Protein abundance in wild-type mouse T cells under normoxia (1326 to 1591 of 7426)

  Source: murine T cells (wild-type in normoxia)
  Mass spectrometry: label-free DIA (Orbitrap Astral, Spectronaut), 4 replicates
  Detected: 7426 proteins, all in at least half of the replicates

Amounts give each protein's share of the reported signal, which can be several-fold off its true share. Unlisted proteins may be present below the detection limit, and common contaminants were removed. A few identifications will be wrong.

Gene,Name,Amount (%)
Prpf4,U4/U6 small nuclear ribonucleoprotein Prp4,0.012
Ap1m1,AP-1 complex subunit mu-1,0.012
Skic8,Superkiller complex protein 8,0.012
Wasf2,Actin-binding protein WASF2,0.012
Nifk,MKI67 FHA domain-interacting nucleolar phosphoprotein,0.012
Plcg1,"1-phosphatidylinositol 4,5-bisphosphate phosphodiesterase gamma-1",0.012
Napa,Alpha-soluble NSF attachment protein,0.012
Arl3,ADP-ribosylation factor-like protein 3,0.012
Tmx3,Protein disulfide-isomerase TMX3,0.012
Ctps1,CTP synthase 1,0.012
Lgals3bp,Galectin-3-binding protein,0.012
Nup88,Nuclear pore complex protein Nup88,0.012
Trir,Telomerase RNA component interacting RNase,0.012
Sgta,Small glutamine-rich tetratricopeptide repeat-containing protein alpha,0.012
Cops2,COP9 signalosome complex subunit 2,0.012
Sltm,SAFB-like transcription modulator,0.012
Lag3,Lymphocyte activation gene 3 protein,0.012
Emg1,Ribosomal RNA small subunit methyltransferase NEP1,0.012
Cops4,COP9 signalosome complex subunit 4,0.012
Pspc1,Paraspeckle component 1,0.012
Bin1,Myc box-dependent-interacting protein 1,0.012
Gng2,Guanine nucleotide-binding protein G(I)/G(S)/G(O) subunit gamma-2,0.012
Ugp2,UTP--glucose-1-phosphate uridylyltransferase,0.012
Wdr12,Ribosome biogenesis protein WDR12,0.012
Sec13,Protein SEC13 homolog,0.012
Ebna1bp2,Probable rRNA-processing protein EBP2,0.012
Hopx,Homeodomain-only protein,0.012
Npc2,NPC intracellular cholesterol transporter 2,0.011
Rrs1,Ribosome biogenesis regulatory protein homolog,0.011
Plrg1,Pleiotropic regulator 1,0.011
Supt5h,Transcription elongation factor SPT5,0.011
Dr1,Protein Dr1,0.011
Rrp1b,Ribosomal RNA processing protein 1 homolog B,0.011
Hadha,"Trifunctional enzyme subunit alpha, mitochondrial",0.011
Rrm2,Ribonucleoside-diphosphate reductase subunit M2,0.011
Ddx27,Probable ATP-dependent RNA helicase DDX27,0.011
Tomm40,Mitochondrial import receptor subunit TOM40 homolog,0.011
Rab18,Ras-related protein Rab-18,0.011
Arhgef2,Rho guanine nucleotide exchange factor 2,0.011
Ubap2,Ubiquitin-associated protein 2,0.011
Tial1,Nucleolysin TIAR,0.011
Mrps33,Small ribosomal subunit protein mS33,0.011
Ifitm3,Interferon-induced transmembrane protein 3,0.011
Hsd17b4,Peroxisomal multifunctional enzyme type 2,0.011
Tars3,"Threonine--tRNA ligase 2, cytoplasmic",0.011
Zranb2,Zinc finger Ran-binding domain-containing protein 2,0.011
Uso1,General vesicular transport factor p115,0.011
Rab27b,Ras-related protein Rab-27B,0.011
Gpd2,"Glycerol-3-phosphate dehydrogenase, mitochondrial",0.011
Utp18,U3 small nucleolar RNA-associated protein 18 homolog,0.011
FAM120A,Constitutive coactivator of PPAR-gamma-like protein 1,0.011
Lpxn,Leupaxin,0.011
Rtn4,Reticulon-4,0.011
Ufm1,Ubiquitin-fold modifier 1,0.011
Nusap1,Nucleolar and spindle-associated protein 1,0.011
Nup107,Nuclear pore complex protein Nup107,0.011
Tia1,Cytotoxic granule associated RNA binding protein TIA1,0.011
Aurkb,Aurora kinase B,0.011
Wdr5,WD repeat-containing protein 5,0.011
Pds5b,Sister chromatid cohesion protein PDS5 homolog B,0.011
Alad,Delta-aminolevulinic acid dehydratase,0.011
Ythdf3,YTH domain-containing family protein 3,0.011
Nup155,Nuclear pore complex protein Nup155,0.011
Dynll2,"Dynein light chain 2, cytoplasmic",0.011
Dnm1l,Dynamin-1-like protein,0.011
Chmp1a,Charged multivesicular body protein 1a,0.011
Atp5if1,"ATPase inhibitor, mitochondrial",0.011
Pdcd4,Programmed cell death protein 4,0.011
Sun2,SUN domain-containing protein 2,0.011
Drg2,Developmentally-regulated GTP-binding protein 2,0.011
Nip7,60S ribosome subunit biogenesis protein NIP7 homolog,0.011
Exoc8,Exocyst complex component 8,0.011
Tango2,Transport and Golgi organization 2 homolog,0.011
Cbl,E3 ubiquitin-protein ligase CBL,0.011
Stk17b,Serine/threonine-protein kinase 17B,0.011
Ergic1,Endoplasmic reticulum-Golgi intermediate compartment protein 1,0.011
Get3,ATPase GET3,0.011
Smarcd2,SWI/SNF-related matrix-associated actin-dependent regulator of chromatin subfamily D member 2,0.011
Creld2,Protein disulfide isomerase Creld2,0.011
Cops8,COP9 signalosome complex subunit 8,0.011
Ttll12,Tubulin--tyrosine ligase-like protein 12,0.011
Drg1,Developmentally-regulated GTP-binding protein 1,0.011
Inpp5d,"Phosphatidylinositol 3,4,5-trisphosphate 5-phosphatase 1",0.011
B4galnt1,"Beta-1,4 N-acetylgalactosaminyltransferase 1",0.011
Limd2,LIM domain-containing protein 2,0.011
Mt2,Metallothionein-2,0.011
Tiprl,TIP41-like protein,0.011
Pold2,DNA polymerase delta subunit 2,0.011
Tnfaip8l1,Tumor necrosis factor alpha-induced protein 8-like protein 1,0.011
Uqcrb,Cytochrome b-c1 complex subunit 7,0.011
Slc16a3,Monocarboxylate transporter 4,0.011
Dstn,Destrin,0.011
Gnas,Guanine nucleotide-binding protein G(s) subunit alpha isoforms short,0.011
Tmem109,Voltage-gated monoatomic cation channel TMEM109,0.011
Ipo4,Importin-4,0.011
Tmed2,Transmembrane emp24 domain-containing protein 2,0.011
Exosc4,Exosome complex component RRP41,0.011
Gnl3,Guanine nucleotide-binding protein-like 3,0.011
Mcmbp,Mini-chromosome maintenance complex-binding protein,0.011
Ppp5c,Serine/threonine-protein phosphatase 5,0.011
Zc3h15,Zinc finger CCCH domain-containing protein 15,0.011
Pum3,Pumilio homolog 3,0.011
Atp5f1e,"ATP synthase F(1) complex subunit epsilon, mitochondrial",0.011
Cops6,COP9 signalosome complex subunit 6,0.011
Atad1,Outer mitochondrial transmembrane helix translocase,0.011
Lypla1,Acyl-protein thioesterase 1,0.011
Gmds,"GDP-mannose 4,6 dehydratase",0.011
Mapk3,Mitogen-activated protein kinase 3,0.011
Prpf3,U4/U6 small nuclear ribonucleoprotein Prp3,0.011
Rras2,Ras-related protein R-Ras2,0.011
Jpt2,Jupiter microtubule associated homolog 2,0.011
Def6,Differentially expressed in FDCP 6,0.011
Plaa,Phospholipase A-2-activating protein,0.011
Rap1gds1,Rap1 GTPase-GDP dissociation stimulator 1,0.011
Tmem33,Transmembrane protein 33,0.011
Tmed5,Transmembrane emp24 domain-containing protein 5,0.011
Ptpn7,Tyrosine-protein phosphatase non-receptor type 7,0.011
Sms,Spermine synthase,0.011
Sec22b,Vesicle-trafficking protein SEC22b,0.011
Hsd17b10,3-hydroxyacyl-CoA dehydrogenase type-2,0.011
Zpr1,Zinc finger protein ZPR1,0.011
Usp4,Ubiquitin carboxyl-terminal hydrolase 4,0.011
Ccdc124,Coiled-coil domain-containing protein 124,0.011
Hpf1,Histone PARylation factor 1,0.011
Tm9sf3,Transmembrane 9 superfamily member 3,0.011
Ctla2a,Protein CTLA-2-alpha,0.011
Slk,STE20-like serine/threonine-protein kinase,0.011
Dnajb1,DnaJ homolog subfamily B member 1,0.011
Edc4,Enhancer of mRNA-decapping protein 4,0.011
Hemgn,Hemogen,0.01
Gtf2i,General transcription factor II-I,0.01
Crkl,Crk-like protein,0.01
Prrc1,Protein PRRC1,0.01
Alkbh5,RNA demethylase ALKBH5,0.01
Gls,"Glutaminase kidney isoform, mitochondrial",0.01
Ppp1r2,Protein phosphatase inhibitor 2,0.01
Sdf2l1,Stromal cell-derived factor 2-like protein 1,0.01
Wdr82,WD repeat-containing protein 82,0.01
Bcap31,B-cell receptor-associated protein 31,0.01
Ppp6r3,Serine/threonine-protein phosphatase 6 regulatory subunit 3,0.01
Polr2e,"DNA-directed RNA polymerases I, II, and III subunit RPABC1",0.01
Itgb1,Integrin beta-1,0.01
Rrp9,U3 small nucleolar RNA-interacting protein 2,0.01
Cwc15,Spliceosome-associated protein CWC15 homolog,0.01
Sec61a2,Protein transport protein Sec61 subunit alpha isoform 2,0.01
Sp100,Nuclear autoantigen Sp-100,0.01
Nup98,Nuclear pore complex protein Nup98-Nup96,0.01
Ppil1,Peptidyl-prolyl cis-trans isomerase-like 1,0.01
Sec62,Translocation protein SEC62,0.01
Gprin3,G protein-regulated inducer of neurite outgrowth 3,0.01
Ube2t,Ubiquitin-conjugating enzyme E2 T,0.01
Usp7,Ubiquitin carboxyl-terminal hydrolase 7,0.01
Stxbp2,Syntaxin-binding protein 2,0.01
Bcas2,Pre-mRNA-splicing factor SPF27,0.01
Rab14,Ras-related protein Rab-14,0.01
Emd,Emerin,0.01
Ykt6,Synaptobrevin homolog YKT6,0.01
Ctsc,Dipeptidyl peptidase 1,0.01
Rprd1b,Regulation of nuclear pre-mRNA domain-containing protein 1B,0.01
Apeh,Acylamino-acid-releasing enzyme,0.01
Spr,Sepiapterin reductase,0.01
Pdcd6,Programmed cell death protein 6,0.01
Exosc6,Exosome complex component MTR3,0.01
Uqcrq,Cytochrome b-c1 complex subunit 8,0.01
Sec61b,Protein transport protein Sec61 subunit beta,0.01
Ppp1cc,Serine/threonine-protein phosphatase PP1-gamma catalytic subunit,0.01
Tor1aip1,Torsin-1A-interacting protein 1,0.01
Ap2a2,AP-2 complex subunit alpha-2,0.01
Trnt1,"CCA tRNA nucleotidyltransferase 1, mitochondrial",0.01
Cox6c,Cytochrome c oxidase subunit 6C,0.01
Clint1,Clathrin interactor 1,0.01
Itpa,Inosine triphosphate pyrophosphatase,0.0099
Mfap1a/Mfap1b,Microfibrillar-associated protein 1A,0.0099
Tpm1,Tropomyosin alpha-1 chain,0.0099
Rsu1,Ras suppressor protein 1,0.0099
Uhrf1,E3 ubiquitin-protein ligase UHRF1,0.0099
Dad1,Dolichyl-diphosphooligosaccharide--protein glycosyltransferase subunit DAD1,0.0099
Tmco1,Calcium load-activated calcium channel,0.0099
Rpia,Ribose-5-phosphate isomerase,0.0099
Ifi35,Interferon-induced 35 kDa protein homolog,0.0099
Kif11,Kinesin-like protein KIF11,0.0099
Acap1,"Arf-GAP with coiled-coil, ANK repeat and PH domain-containing protein 1",0.0099
Gatad2a,Transcriptional repressor p66 alpha,0.0098
Ppih,Peptidyl-prolyl cis-trans isomerase H,0.0098
Nol6,Nucleolar protein 6,0.0098
Pelp1,"Proline-, glutamic acid- and leucine-rich protein 1",0.0098
Cpsf2,Cleavage and polyadenylation specificity factor subunit 2,0.0098
Psmg1,Proteasome assembly chaperone 1,0.0098
Man2b1,Lysosomal alpha-mannosidase,0.0098
Cpsf3,Cleavage and polyadenylation specificity factor subunit 3,0.0098
Vav1,Proto-oncogene vav,0.0098
Pola2,DNA polymerase alpha subunit B,0.0098
Sec61a1,Protein transport protein Sec61 subunit alpha isoform 1,0.0097
Pigs,GPI-anchor transamidase component PIGS,0.0097
Rnf114,E3 ubiquitin-protein ligase RNF114,0.0097
Zc3hav1,Zinc finger CCCH-type antiviral protein 1,0.0097
Rap1b,Ras-related protein Rap-1b,0.0097
Nop14,Nucleolar protein 14,0.0097
Uba6,Ubiquitin-like modifier-activating enzyme 6,0.0097
Nfatc2,"Nuclear factor of activated T-cells, cytoplasmic 2",0.0097
Nub1,NEDD8 ultimate buster 1,0.0097
Srp9,Signal recognition particle 9 kDa protein,0.0097
Dnttip2,Deoxynucleotidyltransferase terminal-interacting protein 2,0.0096
Nol11,Nucleolar protein 11,0.0096
Gtf2f2,General transcription factor IIF subunit 2,0.0096
Acaca,Acetyl-CoA carboxylase 1,0.0096
Map7d1,MAP7 domain-containing protein 1,0.0096
Eno3,Beta-enolase,0.0096
Snx6,Sorting nexin-6,0.0096
Eny2,Transcription and mRNA export factor ENY2,0.0096
Ftsj3,pre-rRNA 2'-O-ribose RNA methyltransferase FTSJ3,0.0096
Mbd2,Methyl-CpG-binding domain protein 2,0.0095
Gbp2,Guanylate-binding protein 2,0.0095
Parvg,Gamma-parvin,0.0095
Coro2a,Coronin-2A,0.0095
Bax,Apoptosis regulator BAX,0.0095
Ndufv2,"NADH dehydrogenase [ubiquinone] flavoprotein 2, mitochondrial",0.0095
Trappc3,Trafficking protein particle complex subunit 3,0.0095
Riox2,Ribosomal oxygenase 2,0.0095
Rpf2,Ribosome production factor 2 homolog,0.0095
Uqcrfs1,"Cytochrome b-c1 complex subunit Rieske, mitochondrial",0.0095
Rnaset2a/Rnaset2b,Ribonuclease T2-A,0.0095
Phpt1,14 kDa phosphohistidine phosphatase,0.0095
Gltp,Glycolipid transfer protein,0.0095
Srpk1,SRSF protein kinase 1,0.0095
Tpd52l2,Tumor protein D54,0.0095
Smarcc2,SWI/SNF complex subunit SMARCC2,0.0094
Wnk1,Serine/threonine-protein kinase WNK1,0.0094
Arl8a,ADP-ribosylation factor-like protein 8A,0.0094
Ppp4c,Serine/threonine-protein phosphatase 4 catalytic subunit,0.0094
Sbds,Ribosome maturation protein SBDS,0.0094
Fxr1,RNA-binding protein FXR1,0.0094
Ripk3,Receptor-interacting serine/threonine-protein kinase 3,0.0094
Stk4,Serine/threonine-protein kinase 4,0.0093
Lrpap1,Alpha-2-macroglobulin receptor-associated protein,0.0093
Adi1,Acireductone dioxygenase,0.0093
Hspa1l,Heat shock 70 kDa protein 1-like,0.0093
Atp6v1f,V-type proton ATPase subunit F,0.0093
Ube2z,Ubiquitin-conjugating enzyme E2 Z,0.0093
Cd3d,T-cell surface glycoprotein CD3 delta chain,0.0093
Mycbp,c-Myc-binding protein,0.0093
Sart3,"Spliceosome associated factor 3, U4/U6 recycling protein",0.0093
Usp9x,Ubiquitin carboxyl-terminal hydrolase 9X,0.0093
Cdk11b,Cyclin-dependent kinase 11B,0.0093
Arih1,E3 ubiquitin-protein ligase ARIH1,0.0093
Oga,Protein O-GlcNAcase,0.0093
Malt1,Mucosa-associated lymphoid tissue lymphoma translocation protein 1 homolog,0.0093
Cul3,Cullin-3,0.0093
Pmpcb,Mitochondrial-processing peptidase subunit beta,0.0093
Agps,"Alkyldihydroxyacetonephosphate synthase, peroxisomal",0.0093
Rnaseh2b,Ribonuclease H2 subunit B,0.0092
Snx1,Sorting nexin-1,0.0092
Ubxn1,UBX domain-containing protein 1,0.0092
Irf4,Interferon regulatory factor 4,0.0092
Kif15,Kinesin-like protein KIF15,0.0092
Rnaseh2a,Ribonuclease H2 subunit A,0.0092
Zc3h18,Zinc finger CCCH domain-containing protein 18,0.0092
Ppp3cb,Serine/threonine-protein phosphatase 2B catalytic subunit beta isoform,0.0092
Hdac7,Histone deacetylase 7,0.0092
Eif2b5,Translation initiation factor eIF2B subunit epsilon,0.0092
Magt1,Dolichyl-diphosphooligosaccharide--protein glycosyltransferase subunit MAGT1,0.0092
Pold3,DNA polymerase delta subunit 3,0.0092
Gfpt1,Glutamine--fructose-6-phosphate aminotransferase [isomerizing] 1,0.0092
Uqcr10,Cytochrome b-c1 complex subunit 9,0.0092
Hpcal1,Hippocalcin-like protein 1,0.0092
Pin1,Peptidyl-prolyl cis-trans isomerase NIMA-interacting 1,0.0091